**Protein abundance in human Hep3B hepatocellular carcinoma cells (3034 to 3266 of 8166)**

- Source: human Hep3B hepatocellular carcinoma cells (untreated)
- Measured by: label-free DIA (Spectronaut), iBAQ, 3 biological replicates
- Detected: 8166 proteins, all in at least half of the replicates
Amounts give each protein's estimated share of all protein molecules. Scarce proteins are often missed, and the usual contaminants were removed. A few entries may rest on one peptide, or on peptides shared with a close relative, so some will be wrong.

CCNK (Cyclin-K) [O75909]: 17 ppm; VPS41 (Vacuolar protein sorting-associated protein 41 homolog) [P49754]: 17 ppm; STK26 (Serine/threonine-protein kinase 26) [Q9P289]: 17 ppm; MGAT1 (Alpha-1,3-mannosyl-glycoprotein 2-beta-N-acetylglucosaminyltransferase) [P26572]: 17 ppm; TIMM22 (Mitochondrial import inner membrane translocase subunit Tim22) [Q9Y584]: 17 ppm; SPECC1L (Cytospin-A) [Q69YQ0]: 17 ppm; AURKA (Aurora kinase A) [O14965]: 17 ppm; PCYT1B (Choline-phosphate cytidylyltransferase B) [Q9Y5K3]: 17 ppm; AARS2 (Alanine--tRNA ligase, mitochondrial) [Q5JTZ9]: 17 ppm; FTO (Alpha-ketoglutarate-dependent dioxygenase FTO) [Q9C0B1]: 17 ppm; HS1BP3 (HCLS1-binding protein 3) [Q53T59]: 17 ppm.
MRI1 (Methylthioribose-1-phosphate isomerase) [Q9BV20]: 17 ppm; ZNF638 (Zinc finger protein 638) [Q14966]: 17 ppm; PRKAG1 (5'-AMP-activated protein kinase subunit gamma-1) [P54619]: 17 ppm; SCARB2 (Lysosome membrane protein 2) [Q14108]: 17 ppm; FUNDC2 (FUN14 domain-containing protein 2) [Q9BWH2]: 17 ppm; PLCG1 (1-phosphatidylinositol 4,5-bisphosphate phosphodiesterase gamma-1) [P19174]: 17 ppm; NRBP1 (Nuclear receptor-binding protein) [Q9UHY1]: 17 ppm; EIPR1 (EARP and GARP complex-interacting protein 1) [Q53HC9]: 17 ppm; BNIP1 (Vesicle transport protein SEC20) [Q12981]: 17 ppm; TBC1D13 (TBC1 domain family member 13) [Q9NVG8]: 17 ppm; CDIPT (CDP-diacylglycerol--inositol 3-phosphatidyltransferase) [O14735]: 17 ppm.
GAK (Cyclin-G-associated kinase) [O14976]: 17 ppm; ARHGAP35 (Rho GTPase-activating protein 35) [Q9NRY4]: 17 ppm; HPD (4-hydroxyphenylpyruvate dioxygenase) [P32754]: 17 ppm; MYD88 (Myeloid differentiation primary response protein MyD88) [Q99836]: 17 ppm; TPRN (Taperin) [Q4KMQ1]: 17 ppm; QTRT2 (Queuine tRNA-ribosyltransferase accessory subunit 2) [Q9H974]: 17 ppm; VPS52 (Vacuolar protein sorting-associated protein 52 homolog) [Q8N1B4]: 17 ppm; PVR (Poliovirus receptor) [P15151]: 17 ppm; PREB (Guanine nucleotide-exchange factor SEC12) [Q9HCU5]: 17 ppm; YTHDC1 (YTH domain-containing protein 1) [Q96MU7]: 17 ppm; PM20D2 (Xaa-Arg dipeptidase) [Q8IYS1]: 17 ppm.
GSPT2 (Eukaryotic peptide chain release factor GTP-binding subunit ERF3B) [Q8IYD1]: 17 ppm; EXOC2 (Exocyst complex component 2) [Q96KP1]: 17 ppm; MED20 (Mediator of RNA polymerase II transcription subunit 20) [Q9H944]: 17 ppm; DHODH (Dihydroorotate dehydrogenase (quinone), mitochondrial) [Q02127]: 17 ppm; PLXNB2 (Plexin-B2) [O15031]: 17 ppm; ADNP (Activity-dependent neuroprotector homeobox protein) [Q9H2P0]: 17 ppm; ORC4 (Origin recognition complex subunit 4) [O43929]: 17 ppm; CDC27 (Cell division cycle protein 27 homolog) [P30260]: 17 ppm; LARS2 (Leucine--tRNA ligase, mitochondrial) [Q15031]: 17 ppm; RNF40 (E3 ubiquitin-protein ligase BRE1B) [O75150]: 17 ppm; ANPEP (Aminopeptidase N) [P15144]: 17 ppm.
SEL1L (Protein sel-1 homolog 1) [Q9UBV2]: 17 ppm; PHF6 (PHD finger protein 6) [Q8IWS0]: 17 ppm; PUDP (Pseudouridine-5'-phosphatase) [Q08623]: 17 ppm; MRM3 (rRNA methyltransferase 3, mitochondrial) [Q9HC36]: 17 ppm; VTI1B (Vesicle transport through interaction with t-SNAREs homolog 1B) [Q9UEU0]: 16 ppm; GHDC (GH3 domain-containing protein) [Q8N2G8]: 16 ppm; TMEM126A (Transmembrane protein 126A) [Q9H061]: 16 ppm; CCL20 (C-C motif chemokine 20) [P78556]: 16 ppm; HAPLN1 (Hyaluronan and proteoglycan link protein 1) [P10915]: 16 ppm; ASRGL1 (Isoaspartyl peptidase/L-asparaginase) [Q7L266]: 16 ppm; CHAMP1 (Chromosome alignment-maintaining phosphoprotein 1) [Q96JM3]: 16 ppm.
NR2C2AP (Nuclear receptor 2C2-associated protein) [Q86WQ0]: 16 ppm; BUD23 (18S rRNA (guanine-N(7))-methyltransferase) [O43709]: 16 ppm; FOXK1 (Forkhead box protein K1) [P85037]: 16 ppm; KIF21A (Kinesin-like protein KIF21A) [Q7Z4S6]: 16 ppm; SKP2 (S-phase kinase-associated protein 2) [Q13309]: 16 ppm; PHF23 (PHD finger protein 23) [Q9BUL5]: 16 ppm; MTA1 (Metastasis-associated protein MTA1) [Q13330]: 16 ppm; ACOX3 (Peroxisomal acyl-coenzyme A oxidase 3) [O15254]: 16 ppm; ATG101 (Autophagy-related protein 101) [Q9BSB4]: 16 ppm; NOA1 (Nitric oxide-associated protein 1) [Q8NC60]: 16 ppm; GDA (Guanine deaminase) [Q9Y2T3]: 16 ppm.
LCMT1 (Leucine carboxyl methyltransferase 1) [Q9UIC8]: 16 ppm; DBR1 (Lariat debranching enzyme) [Q9UK59]: 16 ppm; MMAB (Corrinoid adenosyltransferase MMAB) [Q96EY8]: 16 ppm; MACROD1 (ADP-ribose glycohydrolase MACROD1) [Q9BQ69]: 16 ppm; HDHD2 (Haloacid dehalogenase-like hydrolase domain-containing protein 2) [Q9H0R4]: 16 ppm; GABPA (GA-binding protein alpha chain) [Q06546]: 16 ppm; ILVBL (2-hydroxyacyl-CoA lyase 2) [A1L0T0]: 16 ppm; PDF (Peptide deformylase, mitochondrial) [Q9HBH1]: 16 ppm; COX7A2L (Cytochrome c oxidase subunit 7A2-like, mitochondrial) [O14548]: 16 ppm; CHDH (Choline dehydrogenase, mitochondrial) [Q8NE62]: 16 ppm; STUB1 (E3 ubiquitin-protein ligase CHIP) [Q9UNE7]: 16 ppm.
RGS10 (Regulator of G-protein signaling 10) [O43665]: 16 ppm; DHX36 (ATP-dependent DNA/RNA helicase DHX36) [Q9H2U1]: 16 ppm; SPAG5 (Sperm-associated antigen 5) [Q96R06]: 16 ppm; MOB4 (MOB-like protein phocein) [Q9Y3A3]: 16 ppm; SPAG9 (C-Jun-amino-terminal kinase-interacting protein 4) [O60271]: 16 ppm; PTPN23 (Tyrosine-protein phosphatase non-receptor type 23) [Q9H3S7]: 16 ppm; LMO7 (LIM domain only protein 7) [Q8WWI1]: 16 ppm; CBX8 (Chromobox protein homolog 8) [Q9HC52]: 16 ppm; TIMM29 (Mitochondrial import inner membrane translocase subunit Tim29) [Q9BSF4]: 16 ppm; CWC22 (Pre-mRNA-splicing factor CWC22 homolog) [Q9HCG8]: 16 ppm; SMAP2 (Stromal membrane-associated protein 2) [Q8WU79]: 16 ppm.
MACF1 (Microtubule-actin cross-linking factor 1, isoforms 1/2/3/4/5) [Q9UPN3]: 16 ppm; SERPINF1 (Pigment epithelium-derived factor) [P36955]: 16 ppm; HIF1AN (Hypoxia-inducible factor 1-alpha inhibitor) [Q9NWT6]: 16 ppm; C15orf40 (UPF0235 protein C15orf40) [Q8WUR7]: 16 ppm; WDR33 (pre-mRNA 3' end processing protein WDR33) [Q9C0J8]: 16 ppm; SDC1 (Syndecan-1) [P18827]: 16 ppm; MORC2 (ATPase MORC2) [Q9Y6X9]: 16 ppm; MAP2K4 (Dual specificity mitogen-activated protein kinase kinase 4) [P45985]: 16 ppm; MEPCE (7SK snRNA methylphosphate capping enzyme) [Q7L2J0]: 16 ppm; CUL4A (Cullin-4A) [Q13619]: 16 ppm; USP8 (Ubiquitin carboxyl-terminal hydrolase 8) [P40818]: 16 ppm.
PRR36 (Proline-rich protein 36) [Q9H6K5]: 16 ppm; IAH1 (Isoamyl acetate-hydrolyzing esterase 1 homolog) [Q2TAA2]: 16 ppm; RNF20 (E3 ubiquitin-protein ligase BRE1A) [Q5VTR2]: 16 ppm; PXN (Paxillin) [P49023]: 16 ppm; AAK1 (AP2-associated protein kinase 1) [Q2M2I8]: 16 ppm; PPP1R18 (Phostensin) [Q6NYC8]: 16 ppm; COMMD9 (COMM domain-containing protein 9) [Q9P000]: 16 ppm; SORBS3 (Vinexin) [O60504]: 16 ppm; C19orf25 (UPF0449 protein C19orf25) [Q9UFG5]: 16 ppm; NGDN (Neuroguidin) [Q8NEJ9]: 16 ppm; ADPGK (ADP-dependent glucokinase) [Q9BRR6]: 16 ppm.
CDCA5 (Sororin) [Q96FF9]: 16 ppm; OSBPL9 (Oxysterol-binding protein-related protein 9) [Q96SU4]: 16 ppm; ATL3 (Atlastin-3) [Q6DD88]: 16 ppm; CLYBL (Citramalyl-CoA lyase, mitochondrial) [Q8N0X4]: 16 ppm; KIF11 (Kinesin-like protein KIF11) [P52732]: 16 ppm; OAT (Ornithine aminotransferase, mitochondrial) [P04181]: 16 ppm; GPN1 (GPN-loop GTPase 1) [Q9HCN4]: 16 ppm; NAPG (Gamma-soluble NSF attachment protein) [Q99747]: 16 ppm; SCYL2 (SCY1-like protein 2) [Q6P3W7]: 16 ppm; KANK2 (KN motif and ankyrin repeat domain-containing protein 2) [Q63ZY3]: 16 ppm; OS9 (Protein OS-9) [Q13438]: 16 ppm.
NFKB1 (Nuclear factor NF-kappa-B p105 subunit) [P19838]: 16 ppm; BCL7A (B-cell CLL/lymphoma 7 protein family member A) [Q4VC05]: 16 ppm; PMM1 (Phosphomannomutase 1) [Q92871]: 16 ppm; SUGP1 (SURP and G-patch domain-containing protein 1) [Q8IWZ8]: 16 ppm; NSUN5 (28S rRNA (cytosine-C(5))-methyltransferase) [Q96P11]: 16 ppm; HIKESHI (Protein Hikeshi) [Q53FT3]: 16 ppm; LAMTOR4 (Ragulator complex protein LAMTOR4) [Q0VGL1]: 16 ppm; MEA1 (Male-enhanced antigen 1) [Q16626]: 16 ppm; CPVL (Probable serine carboxypeptidase CPVL) [Q9H3G5]: 16 ppm; DDX54 (ATP-dependent RNA helicase DDX54) [Q8TDD1]: 16 ppm; TRMT11 (tRNA (guanine(10)-N(2))-methyltransferase TRMT11) [Q7Z4G4]: 16 ppm.
COQ8A (Atypical kinase COQ8A, mitochondrial) [Q8NI60]: 16 ppm; PPM1F (Protein phosphatase 1F) [P49593]: 16 ppm; PROX1 (Prospero homeobox protein 1) [Q92786]: 16 ppm; COX7C (Cytochrome c oxidase subunit 7C, mitochondrial) [P15954]: 16 ppm; ARFGAP3 (ADP-ribosylation factor GTPase-activating protein 3) [Q9NP61]: 16 ppm; ATP11B (Phospholipid-transporting ATPase IF) [Q9Y2G3]: 16 ppm; GSKIP (GSK3B-interacting protein) [Q9P0R6]: 16 ppm; ATL2 (Atlastin-2) [Q8NHH9]: 16 ppm; RABEP2 (Rab GTPase-binding effector protein 2) [Q9H5N1]: 16 ppm; CD63 (CD63 antigen) [P08962]: 16 ppm; CCDC43 (Coiled-coil domain-containing protein 43) [Q96MW1]: 16 ppm.
MFF (Mitochondrial fission factor) [Q9GZY8]: 16 ppm; ZGPAT (Zinc finger CCCH-type with G patch domain-containing protein) [Q8N5A5]: 16 ppm; XRCC4 (DNA repair protein XRCC4) [Q13426]: 16 ppm; TSEN34 (tRNA-splicing endonuclease subunit Sen34) [Q9BSV6]: 16 ppm; METTL5 (rRNA N(6)-adenosine-methyltransferase METTL5) [Q9NRN9]: 15 ppm; CDKAL1 (Threonylcarbamoyladenosine tRNA methylthiotransferase) [Q5VV42]: 15 ppm; UBE2E1 (Ubiquitin-conjugating enzyme E2 E1) [P51965]: 15 ppm; VPS33B (Vacuolar protein sorting-associated protein 33B) [Q9H267]: 15 ppm; TMBIM1 (Protein lifeguard 3) [Q969X1]: 15 ppm; NT5E (5'-nucleotidase) [P21589]: 15 ppm; PPP6R2 (Serine/threonine-protein phosphatase 6 regulatory subunit 2) [O75170]: 15 ppm.
CDK7 (Cyclin-dependent kinase 7) [P50613]: 15 ppm; EIF4G3 (Eukaryotic translation initiation factor 4 gamma 3) [O43432]: 15 ppm; NDUFA3 (NADH dehydrogenase [ubiquinone] 1 alpha subcomplex subunit 3) [O95167]: 15 ppm; IKBIP (Inhibitor of nuclear factor kappa-B kinase-interacting protein) [Q70UQ0]: 15 ppm; RAP1GDS1 (Rap1 GTPase-GDP dissociation stimulator 1) [P52306]: 15 ppm; PRPF38B (Pre-mRNA-splicing factor 38B) [Q5VTL8]: 15 ppm; B4GALT1 (Beta-1,4-galactosyltransferase 1) [P15291]: 15 ppm; MYEF2 (Myelin expression factor 2) [Q9P2K5]: 15 ppm; SMG9 (Nonsense-mediated mRNA decay factor SMG9) [Q9H0W8]: 15 ppm; ZW10 (Centromere/kinetochore protein zw10 homolog) [O43264]: 15 ppm; MZT2B (Mitotic-spindle organizing protein 2B) [Q6NZ67]: 15 ppm.
ARMCX3 (Armadillo repeat-containing X-linked protein 3) [Q9UH62]: 15 ppm; SKIC2 (Superkiller complex protein 2) [Q15477]: 15 ppm; STX8 (Syntaxin-8) [Q9UNK0]: 15 ppm; SNF8 (Vacuolar-sorting protein SNF8) [Q96H20]: 15 ppm; RABGGTB (Geranylgeranyl transferase type-2 subunit beta) [P53611]: 15 ppm; LAMTOR3 (Ragulator complex protein LAMTOR3) [Q9UHA4]: 15 ppm; NRF1 (Nuclear respiratory factor 1) [Q16656]: 15 ppm; MAPRE2 (Microtubule-associated protein RP/EB family member 2) [Q15555]: 15 ppm; RAB5B (Ras-related protein Rab-5B) [P61020]: 15 ppm; WDR74 (WD repeat-containing protein 74) [Q6RFH5]: 15 ppm; MTA3 (Metastasis-associated protein MTA3) [Q9BTC8]: 15 ppm.
HUWE1 (E3 ubiquitin-protein ligase HUWE1) [Q7Z6Z7]: 15 ppm; CTR9 (RNA polymerase-associated protein CTR9 homolog) [Q6PD62]: 15 ppm; NBN (Nibrin) [O60934]: 15 ppm; IL18 (Interleukin-18) [Q14116]: 15 ppm; SCLY (Selenocysteine lyase) [Q96I15]: 15 ppm; VRK2 (Serine/threonine-protein kinase VRK2) [Q86Y07]: 15 ppm; ZNHIT2 (Zinc finger HIT domain-containing protein 2) [Q9UHR6]: 15 ppm; TEX10 (Testis-expressed protein 10) [Q9NXF1]: 15 ppm; TELO2 (Telomere length regulation protein TEL2 homolog) [Q9Y4R8]: 15 ppm; NACC1 (Nucleus accumbens-associated protein 1) [Q96RE7]: 15 ppm; ACBD6 (Acyl-CoA-binding domain-containing protein 6) [Q9BR61]: 15 ppm.
FBXO7 (F-box only protein 7) [Q9Y3I1]: 15 ppm; TOM1L2 (TOM1-like protein 2) [Q6ZVM7]: 15 ppm; MED15 (Mediator of RNA polymerase II transcription subunit 15) [Q96RN5]: 15 ppm; AMACR (Alpha-methylacyl-CoA racemase) [Q9UHK6]: 15 ppm; SCAF8 (SR-related and CTD-associated factor 8) [Q9UPN6]: 15 ppm; PRUNE1 (Exopolyphosphatase PRUNE1) [Q86TP1]: 15 ppm; SYNJ2BP (Synaptojanin-2-binding protein) [P57105]: 15 ppm; ZFAND6 (AN1-type zinc finger protein 6) [Q6FIF0]: 15 ppm; TP53BP2 (Apoptosis-stimulating of p53 protein 2) [Q13625]: 15 ppm; DNAJC17 (DnaJ homolog subfamily C member 17) [Q9NVM6]: 15 ppm; POLD2 (DNA polymerase delta subunit 2) [P49005]: 15 ppm.
RBM27 (RNA-binding protein 27) [Q9P2N5]: 15 ppm; TOM1L1 (TOM1-like protein 1) [O75674]: 15 ppm; GUK1 (Guanylate kinase) [Q16774]: 15 ppm; STX4 (Syntaxin-4) [Q12846]: 15 ppm; ECT2 (Protein ECT2) [Q9H8V3]: 15 ppm; LNPK (Endoplasmic reticulum junction formation protein lunapark) [Q9C0E8]: 15 ppm; KEAP1 (Kelch-like ECH-associated protein 1) [Q14145]: 15 ppm; RHOC (Rho-related GTP-binding protein RhoC) [P08134]: 15 ppm; DMAC1 (Distal membrane-arm assembly complex protein 1) [Q96GE9]: 15 ppm; NUDT9 (ADP-ribose pyrophosphatase, mitochondrial) [Q9BW91]: 15 ppm; TMEM128 (Transmembrane protein 128) [Q5BJH2]: 15 ppm.
DPYSL3 (Dihydropyrimidinase-related protein 3) [Q14195]: 15 ppm; TIMMDC1 (Complex I assembly factor TIMMDC1, mitochondrial) [Q9NPL8]: 15 ppm; GNG5 (Guanine nucleotide-binding protein G(I)/G(S)/G(O) subunit gamma-5) [P63218]: 15 ppm; RAB13 (Ras-related protein Rab-13) [P51153]: 15 ppm; AHCTF1 (Protein ELYS) [Q8WYP5]: 15 ppm; HEMK2 (Methyltransferase HEMK2) [Q9Y5N5]: 15 ppm; SZRD1 (SUZ RNA-binding domain-containing) [Q7Z422]: 15 ppm; MAP2K7 (Dual specificity mitogen-activated protein kinase kinase 7) [O14733]: 15 ppm; VPS51 (Vacuolar protein sorting-associated protein 51 homolog) [Q9UID3]: 15 ppm; RETREG3 (Reticulophagy regulator 3) [Q86VR2]: 15 ppm; EXOC1 (Exocyst complex component 1) [Q9NV70]: 15 ppm.
PLD1 (Phospholipase D1) [Q13393]: 15 ppm; CANT1 (Soluble calcium-activated nucleotidase 1) [Q8WVQ1]: 15 ppm; UBE3A (Ubiquitin-protein ligase E3A) [Q05086]: 15 ppm; KIN (DNA/RNA-binding protein KIN17) [O60870]: 15 ppm; MMS19 (MMS19 nucleotide excision repair protein homolog) [Q96T76]: 15 ppm; OTUD6B (Deubiquitinase OTUD6B) [Q8N6M0]: 15 ppm; MT-ATP8 (ATP synthase F(0) complex subunit 8) [P03928]: 15 ppm; DNAJB6 (DnaJ homolog subfamily B member 6) [O75190]: 15 ppm; MRPL3 (Large ribosomal subunit protein uL3m) [P09001]: 15 ppm; EHD2 (EH domain-containing protein 2) [Q9NZN4]: 15 ppm; PITPNA (Phosphatidylinositol transfer protein alpha isoform) [Q00169]: 15 ppm.
CDC42SE2 (CDC42 small effector protein 2) [Q9NRR3]: 15 ppm; SIN3A (Paired amphipathic helix protein Sin3a) [Q96ST3]: 15 ppm.